# Nr1h3 Oxysterols receptor LXR-alpha in Mus musculus [Q9Z0Y9]

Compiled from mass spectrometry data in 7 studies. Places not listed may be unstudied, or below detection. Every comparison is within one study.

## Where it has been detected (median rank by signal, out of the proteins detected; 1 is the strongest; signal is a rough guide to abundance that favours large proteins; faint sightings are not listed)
  splenic red pulp macrophages	#3200 of 6400 (1 study)
  liver	#4500 of 6500 (1 study)

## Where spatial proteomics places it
  nucleus	liver

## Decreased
  trametinib plus nintedanib (3 days) vs untreated — secreted proteins in concentrated culture supernatant of mouse 9091 pancreatic cancer cells — 2.3-fold (n=3)
  trametinib plus nintedanib (7 days) vs untreated — secreted proteins in concentrated culture supernatant of mouse 9091 pancreatic cancer cells — 2.1-fold (n=3)
  NPLC0393 vs no NPLC0393, both with CCl4 — liver of male C57BL/6 mice — 1.6-fold (n=3)
  hepatocyte Tsc1 knockout with RagA GTP vs wild type — livers of adult female mice after 24 h fasting — 1.3-fold (n=4)

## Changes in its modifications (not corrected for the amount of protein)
  S196 phosphorylation (Q9Z0Y9): chronic insulin vs untreated, both insulin-stimulated — mouse 3T3-L1 adipocytes differentiated in culture — 2.3-fold lower (n=4)